Title: Arabidopsis thaliana Ataxin-3 homolog (At3g54130) [Q9M391]

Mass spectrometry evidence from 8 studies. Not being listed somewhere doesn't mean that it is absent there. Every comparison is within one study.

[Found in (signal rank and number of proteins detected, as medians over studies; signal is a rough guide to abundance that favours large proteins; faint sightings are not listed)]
mature pollen; rank 1300 of 3700 (1 study)
root; rank 2800 of 7300 (2 studies, 2500 to 3100)
seedling; rank 3100 of 4700 (2 studies, 2700 to 3500)
seed; rank 4800 of 7800 (1 study)

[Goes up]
seeds of Arabidopsis thaliana accession Cvi-0 | imbibed (48 h) vs after-ripened seeds, monosomal fraction | 3.6× (n=3)
Arabidopsis thaliana plants | carbon starvation vs control with carbon, in atg5 knockout | 1.9× (n=4)
Arabidopsis thaliana plants | nitrogen starvation vs control with nitrogen, in atg7 knockout | 1.7× (n=4)

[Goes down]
rosettes of Arabidopsis thaliana Col-0 plants grown in 12 h light/12 h dark | 90 min twilight vs 0 min twilight in wild type | 5.2× (n=4)